== PPP1R9A (Neurabin-1) in Homo sapiens ==

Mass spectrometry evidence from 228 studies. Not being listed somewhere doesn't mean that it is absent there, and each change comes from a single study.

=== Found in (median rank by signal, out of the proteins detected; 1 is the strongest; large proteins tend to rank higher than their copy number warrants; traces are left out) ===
- A549-ACE2 cells (Homo sapiens with Severe acute respiratory syndrome-related coronavirus); rank 390 of 5700 (1 study)
- A549-ACE2 cells; rank 390 of 5700 (1 study)
- A549-ACE2 cells (Homo sapiens with Severe acute respiratory syndrome coronavirus 2); rank 420 of 5700 (1 study)
- prefrontal cortex; rank 1100 of 8500 (1 study)
- JeKo-1 cells; rank 940 of 5500 (1 study)
- iPSC-derived cortical neurons; rank 1100 of 5500 (2 studies, 1000 to 1100)
- ABC-1 cells; rank 930 of 3300 (1 study)
- SKOV3-IP1 cells; rank 1300 of 6300 (1 study)
- ARPE-19 cells; rank 1500 of 8300 (1 study)
- ovarian tumor; rank 1600 of 7300 (1 study)
- iPSC-derived astrocytes (Homo sapiens with JC polyomavirus); rank 1700 of 7600 (1 study)
- SK-N-BE(2) cells; rank 1500 of 6000 (1 study)
- A549 cells (Homo sapiens with Simian adenovirus Y25 with Severe acute respiratory syndrome coronavirus 2); rank 1600 of 6400 (1 study)
- BeWo b30 cells; rank 1300 of 4000 (1 study)
- iPSC-derived neural cells; rank 1900 of 8300 (1 study)
- RCC4 cells; rank 1800 of 6300 (1 study)
- 22Rv1 cells; rank 1700 of 5100 (2 studies, 240 to 3300)
- premotor cortex; rank 1500 of 3700 (1 study)
- PL45 cells; rank 1300 of 2500 (1 study)
- iPSC-derived retinal pigment epithelium; rank 2300 of 7600 (1 study)
- CA1 region of hippocampus; rank 2000 of 5300 (1 study)
- NLF cells; rank 1700 of 3600 (1 study)
- perirhinal cortex; rank 2000 of 4900 (1 study)
- Ishikawa cells; rank 2100 of 5400 (2 studies, 330 to 3900)
- entorhinal cortex; rank 2000 of 4800 (1 study)
- motor cortex; rank 1600 of 3000 (1 study)
- prostate cancer organoids; rank 2400 of 7100 (1 study)
- renal proximal tubular epithelial cells; rank 2500 of 7500 (1 study)
- RKO cells; rank 2500 of 7100 (4 studies, 2000 to 3600)
- renal proximal tubular epithelial cells (Homo sapiens with BK polyomavirus); rank 2500 of 7500 (1 study)
- cerebral cortex; rank 2200 of 5500 (4 studies, 1600 to 3000)
- hippocampal graft (Homo sapiens with Mus musculus); rank 2700 of 7600 (1 study)
- cortical organoids; rank 2300 of 5400 (2 studies, 2100 to 2500)
- hippocampus; rank 2000 of 4200 (3 studies, 1800 to 2600)
- TT cells; rank 2800 of 8100 (1 study)
- A-498 cells; rank 2700 of 7400 (1 study)
- ovarian clear cell carcinoma cells; rank 2500 of 6100 (1 study)
- glioblastoma cells; rank 3100 of 8700 (2 studies, 2800 to 3300)
- RC-K8 cells; rank 3000 of 7800 (1 study)
- HepAD38 cells; rank 2300 of 4400 (1 study)
- SH-SY5Y cells; rank 3000 of 7300 (10 studies, middle half 2200 to 3200)
- NBL-S cells; rank 2200 of 3900 (1 study)
- frontal cortex; rank 2200 of 3700 (3 studies, 2000 to 3100)
- white matter; rank 3000 of 6900 (1 study)
- dorsolateral prefrontal cortex; rank 1900 of 2800 (1 study)
- U2OS cells; rank 3100 of 7200 (4 studies, 1100 to 4800)
- occipital cortex; rank 2200 of 3800 (1 study)
- cerebellum; rank 2300 of 3800 (1 study)
- temporal lobe; rank 2300 of 3800 (1 study)
- K029A cells; rank 3000 of 6300 (1 study)
- temporal cortex; rank 2600 of 4800 (2 studies, 2500 to 2700)
- Mast97 cells; rank 3600 of 8700 (1 study)
- induced neurons; rank 3400 of 7800 (2 studies, 2900 to 3900)
- kidney organoids; rank 2500 of 4200 (1 study)
- Flp-In T-REx 293 cells; rank 3600 of 8300 (1 study)
- MAST109 cells; rank 3700 of 8700 (1 study)
- HaCaT cells; rank 3400 of 7700 (2 studies, 3200 to 3700)
- A549 cells; rank 3200 of 6400 (15 studies, middle half 1300 to 4100)
- A549 cells (Homo sapiens with Influenza A virus); rank 3700 of 8600 (3 studies, 880 to 3700)
- NCI-H1568 cells; rank 3400 of 7200 (1 study)
- HCT116 cells; rank 3400 of 6900 (8 studies, middle half 2600 to 4700)
- GAMG cells; rank 3300 of 6600 (1 study)
- iPSC-derived neuronal cells; rank 3600 of 7600 (1 study)
- cholangiocytes; rank 3600 of 7500 (1 study)
- embryoid bodies; rank 3500 of 7200 (1 study)
- EBC-1 cells; rank 3500 of 7100 (1 study)
- BT-474 cells; rank 3600 of 7300 (2 studies, 3100 to 4100)
- Ewing sarcoma cells; rank 3600 of 7300 (1 study)
- KM12L4a cells; rank 3200 of 5600 (1 study)
- SW620 cells; rank 3800 of 7900 (1 study)
- brain; rank 3000 of 4900 (2 studies, 2500 to 3500)
- VCaP cells; rank 3600 of 7100 (1 study)
- DLD-1 cells; rank 4100 of 8900 (3 studies, 3800 to 4600)
- A549-hACE2 cells (Homo sapiens with Severe acute respiratory syndrome coronavirus 2); rank 3600 of 6700 (1 study)
- LS180 cells; rank 4600 of 11000 (1 study)
- KCNR cells; rank 4100 of 8700 (1 study)
- OVCAR-3 cells; rank 4100 of 8700 (2 studies, 3900 to 4300)
- enteroids; rank 3500 of 6300 (1 study)
- SW480 cells; rank 3800 of 7400 (4 studies, 2800 to 5200)
- pancreatic neuroendocrine neoplasm; rank 3700 of 7000 (1 study)
- A375 cells; rank 4000 of 7900 (2 studies, 2100 to 5800)
- exocrine pancreas parenchyma; rank 3400 of 5900 (1 study)
- iPSC-derived cardiomyocytes; rank 4700 of 11000 (1 study)
- HEK293T cells; rank 3900 of 7400 (7 studies, 2100 to 5600)
- embryonic stem cells; rank 4000 of 8000 (4 studies, 2200 to 6100)
- A549-hACE2 cells; rank 3700 of 6700 (1 study)
- HepG2 cells; rank 4000 of 7500 (12 studies, middle half 3300 to 4400)
- HEL92.1.7 cells; rank 3500 of 5800 (1 study)
- HT-29 cells; rank 4300 of 8300 (2 studies, 4100 to 4500)
- colon cancer cells; rank 3700 of 6100 (1 study)
- Caco-2 cells (Homo sapiens with Severe acute respiratory syndrome coronavirus 2); rank 3800 of 6300 (2 studies, 3400 to 4100)
- HEK293 cells; rank 4000 of 7100 (14 studies, middle half 2800 to 4500)
- iPSC-derived neurons; rank 4100 of 7600 (2 studies, 3500 to 4800)
- neural progenitor cells; rank 4100 of 7500 (2 studies, 4000 to 4300)
- MEL202 R625G-DEG cells; rank 4300 of 7900 (1 study)
- LNCaP cells; rank 3800 of 6300 (1 study)
- HCCLM3 cells; rank 3700 of 5800 (1 study)
- Calu-3 cells; rank 4200 of 7400 (1 study)
- cerebral organoids; rank 4000 of 6800 (3 studies, 3200 to 4600)
- iPSC-derived cardiac cells; rank 4000 of 6800 (1 study)
- Caco-2 cells; rank 4200 of 7400 (1 study)
- SK-MEL-28 cells; rank 5100 of 11000 (1 study)
- Huh7 cells; rank 4300 of 7600 (5 studies, 3200 to 5800)
- fibroblasts; rank 4200 of 7200 (2 studies, 3700 to 4700)
- colon goblet cells; rank 4100 of 6800 (1 study)
- Huh7 cells (Homo sapiens with Severe acute respiratory syndrome coronavirus 2); rank 4300 of 7600 (1 study)
- HaCaT cells (Homo sapiens with Human alphaherpesvirus 1); rank 3800 of 5800 (1 study)
- lymphoma cell lines; rank 4900 of 9100 (1 study)
- H441 cells; rank 4400 of 7600 (1 study)
- SNU-C5 cells; rank 4600 of 8000 (1 study)
- pancreatic stroma; rank 3700 of 5300 (1 study)
- SNU-C5 cells (Homo sapiens with Escherichia coli); rank 4900 of 9100 (1 study)
- SW1990 cells; rank 4300 of 7000 (1 study)
- kidney tubular epithelial cells; rank 5000 of 9200 (1 study)
- Calu-3 cells (Homo sapiens with Severe acute respiratory syndrome coronavirus 2); rank 4500 of 7400 (1 study)
- urothelial cells; rank 4500 of 7500 (1 study)
- 293T cells (Homo sapiens with Severe acute respiratory syndrome coronavirus 2); rank 4600 of 7600 (1 study)
- retinal pigment epithelium; rank 4500 of 7100 (1 study)
- urothelial cells (Homo sapiens with BK polyomavirus); rank 4600 of 7500 (1 study)
- 293T cells; rank 4600 of 7600 (1 study)
- GSC456 glioblastoma stem cells; rank 4500 of 7000 (1 study)
- induced pluripotent stem cells; rank 4600 of 7300 (5 studies, 3000 to 4900)
- NCI-H929 cells; rank 4900 of 8500 (1 study)
- Huh7 cells (Homo sapiens with SARS coronavirus); rank 4300 of 6500 (1 study)
- T-REx-293 cells; rank 5100 of 8900 (1 study)
- QBI-293 cells; rank 4600 of 7000 (1 study)
- kidney tubulointerstitium; rank 4500 of 6800 (1 study)
- tumor; rank 4400 of 6200 (1 study)
- JJN-3 cells; rank 5100 of 8400 (1 study)
- colon organoids; rank 4900 of 7500 (1 study)
- Huh7 cells (Homo sapiens with MERS coronavirus); rank 4700 of 6900 (1 study)
- PSN1 cells; rank 5400 of 8900 (1 study)
- transplanted colon organoids; rank 4700 of 6700 (1 study)
- HFFF-TERT fibroblasts (Homo sapiens with human cytomegalovirus); rank 4900 of 7300 (1 study)
- pancreatic islets; rank 4800 of 6900 (1 study)
- MDA-MB-468 cells; rank 6100 of 11000 (1 study)
- prostate cancer cells; rank 5900 of 9600 (1 study)
- medulloblastoma; rank 5500 of 8200 (1 study)
- medulloblastoma tumor; rank 5600 of 8300 (1 study)
- cultured cancer cells; rank 5700 of 8300 (1 study)
- COR-L24 cells; rank 5900 of 8500 (1 study)
- 1321N1 cells; rank 6800 of 11000 (1 study)

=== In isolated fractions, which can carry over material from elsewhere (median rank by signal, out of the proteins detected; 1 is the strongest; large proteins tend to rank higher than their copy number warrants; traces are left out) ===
- A549 cells, nucleus; rank 360 of 1500 (1 study)
- cerebral cortex, synaptoneurosomes; rank 720 of 5400 (1 study)
- U2OS cells, nucleus; rank 450 of 1600 (1 study)
- K562 cells, lysosomes; rank 780 of 3700 (1 study)
- hippocampus, lysis buffer extract; rank 1200 of 4300 (1 study)
- SK-N-BE(2)-C cells, plasma membrane; rank 1500 of 4900 (1 study)

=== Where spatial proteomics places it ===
- mitochondrion (UniProt gives cytoplasm and cytoskeleton); A549 cells
- nucleus (UniProt gives cytoplasm and cytoskeleton); NCI-H1568 cells
- mitochondrial membrane (UniProt gives cytoplasm and cytoskeleton); U251 cells
- actin cytoskeleton; HEK293 cells

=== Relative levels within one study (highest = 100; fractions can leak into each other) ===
- biliary tract cancer cell lines 100, prostate cancer cell lines 60, endometrium cancer cell lines 52, kidney cancer cell lines 47, down to haematopoietic and lymphoid cancer cell lines 7
- HCC1187 cells 100, SK-BR-3 cells 88, LCC2 cells 83, BT-549 cells 75, down to HCC70 cells 26
- CAL-51 cells 100, HCC1143 cells 44, SUM149PT cells 35, MCF7 cells 22, down to BT-20 cells 18
- SUM185PE cells 100, HCC1599 cells 68, HCC2157 cells 53, BT-549 cells 48, down to MDA-MB-453 cells 37
- induced pluripotent stem cells 100, embryoid bodies 76, foreskin fibroblasts 19
- RKO cells 100, induced pluripotent stem cells 58, HT-29 cells 29
- TMD5 cells 100, MOLT-13 cells 84, 380 cells 76, COG-LL-317 cells 31, down to Kasumi-9 cells 17
- TT cells 100, COR-L24 cells 20, SU.86.86 cells 12, KYSE-270 cells 10
- fractions of neural stem cells: nucleus 100, whole 39, cytosol 23

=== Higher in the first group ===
- 22Rv1 prostate cancer cells vs benign RWPE-1 cells, both in MEM — human 22Rv1 prostate cancer cells vs human RWPE-1 benign prostate epithelial cells — quantified only in 22Rv1 (n=3)
- day 70 vs day 0 of differentiation — human cerebral organoids derived from stem cells — 1.5-fold (n=4)
- cortical organoids (IDMA medium) vs undifferentiated iPSCs — 10-week cortical organoids differentiated from human induced pluripotent stem cells vs human induced pluripotent stem cells (UCLiOO017-A-1 line) — 4-fold (n=3)
- 14 days of differentiation (PBS) vs undifferentiated — human neural stem cells differentiated in culture for 14 days vs human neural stem cells in culture — 1.5-fold (n=3)
- gefitinib-resistant HCC827/GR vs parental HCC827 — human HCC827 lung adenocarcinoma cells — 4.3-fold (n=3)
- TGFB1 (10 ng/mL, 48 h) vs untreated — human HCCLM3 hepatocellular carcinoma cells — 1.6-fold (n=3)
- ATP5F1B knockout vs wild type — human HEK293 cells — 1.6-fold (n=3)
- SDHA knockout vs control — human HEK293 cells — 1.8-fold (n=3)
- chronic heat stress 39 °C for 4 days vs 37 °C, Hsp90α knockout — human HEK293T cells — 1.7-fold (n=3)
- Ngn2-induced neurons (18 days) vs hiPSCs — human hiPSC-derived Ngn2-induced neurons vs human hiPSCs — 7.8-fold (n=2)
- day 1 vs day 0 of neuronal differentiation — H9 human embryonic stem cells differentiating into induced neurons by NGN2 induction — 4.3-fold (n=2)
- day 2 vs day 0 of neuronal differentiation — H9 human embryonic stem cells differentiating into induced neurons by NGN2 induction — 11-fold (n=2)
- day 4 vs day 0 of neuronal differentiation — H9 human embryonic stem cells differentiating into induced neurons by NGN2 induction — 19-fold (n=2)
- day 6 vs day 0 of neuronal differentiation — H9 human embryonic stem cells differentiating into induced neurons by NGN2 induction — 22-fold (n=2); this study has 3 more such comparisons
- day 17 of differentiation vs day 0 — human induced pluripotent stem cells differentiated into keratinocytes in culture — 1.6-fold (n=5)
- day 14 of neuronal differentiation vs undifferentiated iPSCs — human KOLF2.1J iPSCs differentiated into neurons in culture — 1.7-fold (n=5)
- day 21 of neuronal differentiation vs undifferentiated iPSCs — human KOLF2.1J iPSCs differentiated into neurons in culture — 2.1-fold (n=5)
- day 28 of neuronal differentiation vs undifferentiated iPSCs — human KOLF2.1J iPSCs differentiated into neurons in culture — 2.8-fold (n=5)
- chronic BRAF-inhibitor resistant vs parental, both DMSO-treated — human K029A melanoma cells — 5.5-fold (n=3)
- long-term estrogen-deprived (LTED) cells in their own estrogen-free medium vs parental cells in normal medium — human MCF7 breast cancer cells — 2-fold (n=3)
- WEHI-092 (6 h) vs DMSO — human MDA-MB-231 breast cancer cells — 1.9-fold (n=5)
- pomalidomide (24 h) vs DMSO — human MM.1S multiple myeloma cells — 1.9-fold (n=2)
- YKL-06-102 (24 h) vs DMSO — human MM.1S multiple myeloma cells — 1.9-fold (n=2)
- RMC-7977 (168 h) vs DMSO — human PANC-1 pancreatic cancer cells — 1.6-fold (n=3)
- day 59 duct-like organoids vs day 13 pancreatic progenitors — pancreatic cells differentiated in vitro from human embryonic stem cell line HUES8 — 1.3-fold (n=3)
- PC3 prostate cancer cells vs benign RWPE-1 cells, both in MEM — human PC3 prostate cancer cells vs human RWPE-1 benign prostate epithelial cells — quantified only in PC3 (n=3)
- day 8 vs day 0 of neuronal induction, 2D culture — human ReNcell neural stem cells differentiated into neurons — 1.6-fold (n=2)
- day 18 vs day 0 of neuronal induction, 2D culture — human ReNcell neural stem cells differentiated into neurons — 1.7-fold (n=2)
- 10 µM TBBPA vs DMSO (8 days) — in vitro differentiated human SGBS adipocytes — 1.7-fold (n=4)
- differentiated vs undifferentiated, wild type — human SH-SY5Y neuroblastoma cells — 2.5-fold (n=3)
- retinoic acid then retinoic acid plus TPA in 10% FBS for 6 days vs undifferentiated — human SH-SY5Y neuroblastoma cells — 1.8-fold (n=3)
- retinoic acid then retinoic acid plus TPA in 3% FBS for 6 days vs undifferentiated — human SH-SY5Y neuroblastoma cells — 1.5-fold (n=3)
- differentiation for 10 days vs undifferentiated, wild type — human SH-SY5Y neuroblastoma cells — 1.7-fold (n=3)
- 8 days vs 0 min of differentiation — human pluripotent stem cells differentiating into cerebral organoids — 1.5-fold (n=4)

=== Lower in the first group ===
- embryoid body differentiation vs undifferentiated stem cells — embryoid bodies differentiated from human HS980 embryonic stem cells vs human HS980 embryonic stem cells — 1.3-fold (n=3)
- BRG1 knockout after 8 months vs early time point — human HCT116 colorectal cancer cells — 1.8-fold (n=2)
- day 7 of neuronal induction vs undifferentiated iPSCs — human iPSC-derived cells carrying doxycycline-inducible NGN2, cultured feeder-free — 1.5-fold (n=3)
- day 3 of neuronal differentiation vs undifferentiated iPSCs — human KOLF2.1J iPSCs differentiated into neurons in culture — 2.5-fold (n=5)
- H1N1 (MOI 5, 5 days) vs mock infection — human iPSC-derived (KOLF2.1J) neurons differentiated for 21 days — 1.7-fold (n=3)
- HSV-1 (MOI 1, 5 days) vs mock infection — human iPSC-derived (KOLF2.1J) neurons differentiated for 21 days — 1.6-fold (n=3)
- ATP6V1E1 knockdown vs non-targeting control — lysosomes isolated by Lyso-IP from human K562 CRISPRi cells (total lysosomal extract) — 4.2-fold (n=3)
- PUM2 siRNA vs non-targeting siRNA — human KGN granulosa tumor cells — 2.8-fold (n=3)
- squamous cell carcinoma vs adenocarcinoma — early-stage non-small cell lung cancer tumours — 1.8-fold (n=32)
- co-culture with neural progenitor cells vs spheroids alone — human MCF-7 breast cancer cells FACS-sorted from 3D spheroids — 1.4-fold (n=4)
- 5 uM brequinar (7 days) vs DMSO — human PaTu-8902 pancreatic cancer cells — 1.5-fold (n=3)
- SW620 vs SW480 cells — human SW620 colorectal adenocarcinoma cells vs human SW480 colorectal adenocarcinoma cells — 2-fold (n=3)

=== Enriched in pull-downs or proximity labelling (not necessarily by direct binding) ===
- PP1alpha pull-down vs GFP alone — Strep-Tactin pull-downs from human HEK293 Flp-In T-REx cells stably expressing Strep-HA tagged bait proteins — quantified only in PP1alpha bait (n=3)
- EPHB6-BirA*-FLAG pull-down vs YFP-BirA*-FLAG control — streptavidin pull-downs from human Flp-In T-REx HEK293 cells expressing BirA* fusion proteins, treated with tetracycline and biotin — 6.9-fold (n=3)
- LYN-miniTurbo pull-down vs GFP-miniTurbo, both DMSO — streptavidin pull-downs of miniTurbo proximity labelling in human Flp-In T-REx 293 cells — 3.3-fold (n=3)
- MAGOH-Δ37 pull-down vs anti-FLAG control — anti-FLAG pull-downs from human HEK-293 cells — 2.6-fold (n=3)
- APEX2-HspB2 with equimolar HspB3 vs APEX2-NLS control — streptavidin pull-downs of biotinylated proteins from human HEK293T cells — 2.3-fold (n=2)
- MCP-BEL1-VP16x2 pull-down vs unfused MCP pull-down — anti-FLAG pull-downs from human HEK293T cells expressing dCas9 and a CXCR4-targeting gRNA — quantified only in BEL1-VP16x2 (n=4)
- MCP-VP16x2-BEL1 pull-down vs unfused MCP pull-down — anti-FLAG pull-downs from human HEK293T cells expressing dCas9 and a CXCR4-targeting gRNA — quantified only in VP16x2-BEL1 (n=4)
- MCP-VIRF2-ICP4-11-MLLx3 pull-down vs unfused MCP pull-down — anti-FLAG pull-downs from human HEK293T cells expressing dCas9 and a CXCR4-targeting gRNA — quantified only in VIRF2-ICP4-MLLx3 (n=4)
- EPHA2-BirA*-FLAG BioID vs YFP-BirA*-FLAG control — streptavidin pull-downs from human HEK293 T-REx cells expressing BirA*-FLAG fusions, induced with tetracycline and treated with biotin — 8-fold (n=3)
- anti-AAK1 IP from wild-type vs AAK1 knockout cells — anti-AAK1 immunoprecipitates from human hTERT RPE1 cells — 4-fold (n=4)
- MFN2 pull-down vs IgG control pull-down, in wild-type cells — anti-MFN2 immunoprecipitations from human MShef11 embryonic stem cells vs anti-IgG control immunoprecipitations from human MShef11 embryonic stem cells — 2-fold (n=3)
- anti-BOLL pull-down vs IgG control pull-down — immunoprecipitates from oocyte-like cells differentiated from human H9 embryonic stem cells with BMP4 and BOLL overexpression — 2.5-fold (n=2)

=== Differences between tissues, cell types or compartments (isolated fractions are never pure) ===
- late vs early endosomes, infected without amphotericin B — Homo sapiens A549 cells — 3.5-fold lower (n=3)
- fibroblasts vs iPSCs — Homo sapiens — 4.8-fold lower (n=3)
- microsomes vs cell lysate — human HEK293T cells expressing cleavable epitope-tagged REEP5 — 2.6-fold higher (n=3)
- HT-29 cells vs iPSCs — Homo sapiens — 1.9-fold lower (n=3)
- nucleus vs whole cell input — human neural stem cells — 2.4-fold higher (n=4)
- nucleus vs cytosol — human neural stem cells — 4.3-fold higher (n=4)
- RKO cells vs iPSCs — Homo sapiens — 1.7-fold higher (n=3)

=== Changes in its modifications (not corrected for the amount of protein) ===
- S187 phosphorylation (Q9ULJ8): 10% serum (10 min) vs untreated — human HepG2 cells — 150-fold lower (n=4)
- S190 phosphorylation (Q9ULJ8): 10% serum (10 min) vs untreated — human ML-1 cells — 2.3-fold higher (n=4)
- S199 phosphorylation (Q9ULJ8): 10% serum (10 min) vs untreated — human DLD-1 cells — 1.6-fold higher (n=4)
- S199 phosphorylation (Q9ULJ8): MRTX1257 (24 h) vs DMSO — human NCI-H358 lung cancer cells — 1.3-fold lower (n=4)
- S284 phosphorylation (Q9ULJ8): 10% serum (10 min) vs untreated — human DLD-1 cells — 2.1-fold lower (n=4)
- S284 phosphorylation (Q9ULJ8): 10% serum (10 min) vs untreated — human ML-1 cells — 3.8-fold lower (n=4)
- S288 phosphorylation (Q9ULJ8): 10% serum (10 min) vs untreated — human ML-1 cells — 1.9-fold lower (n=4)
- S291 phosphorylation (Q9ULJ8): 10% serum (10 min) vs untreated — human ML-1 cells — 2.2-fold higher (n=4)
- S338 phosphorylation (Q9ULJ8): CRP-XL (10 µg/ml, 5 min) vs resting — washed blood platelets from healthy adult volunteers — 1.5-fold lower (n=5)
- S338 phosphorylation (Q9ULJ8): MRTX1257 (24 h) vs DMSO — human NCI-H358 lung cancer cells — 1.7-fold higher (n=4)
- S338 phosphorylation (Q9ULJ8): 10% serum (10 min) vs untreated — human ML-1 cells — 1.5-fold lower (n=4)
- S338 phosphorylation (Q9ULJ8): vvDD-IL2 vaccinia virus infection vs mock — human PANC-1 pancreatic carcinoma cells — 1.4-fold higher (n=4)
- S341 phosphorylation (Q9ULJ8): DYRK1A(WT)-SFB overexpression vs parental — human RPE-1 retinal pigment epithelial cells — 1.8-fold higher (n=4)
- S341 phosphorylation (Q9ULJ8): kinase-dead DYRK1A(K188R)-SFB vs wild-type DYRK1A-SFB overexpression — human RPE-1 retinal pigment epithelial cells — 2.1-fold lower (n=4)
- S371 phosphorylation (Q9ULJ8): vvDD-IL2 vaccinia virus infection vs mock — human PANC-1 pancreatic carcinoma cells — 1.8-fold higher (n=4)
- S840 phosphorylation (Q9ULJ8): lapatinib (24 h) vs DMSO — human OE19 oesophageal adenocarcinoma cells — 1.6-fold higher (n=3)
- S840 phosphorylation (Q9ULJ8): 1 day vs 0 min of differentiation — human pluripotent stem cells differentiating into cerebral organoids — 1.4-fold higher (n=4)
- S840 phosphorylation (Q9ULJ8): 4 days vs 0 min of differentiation — human pluripotent stem cells differentiating into cerebral organoids — 2.4-fold higher (n=4)
- S840 phosphorylation (Q9ULJ8): 8 days vs 0 min of differentiation — human pluripotent stem cells differentiating into cerebral organoids — 2.4-fold higher (n=4)
- S840 phosphorylation (Q9ULJ8): LB-100 (4 µM, 12 h) vs untreated — human SW-480 colorectal adenocarcinoma cells — 1.7-fold higher (n=4)
- S845 phosphorylation (Q9ULJ8): 10% serum (10 min) vs untreated — human ML-1 cells — 3.1-fold lower (n=4)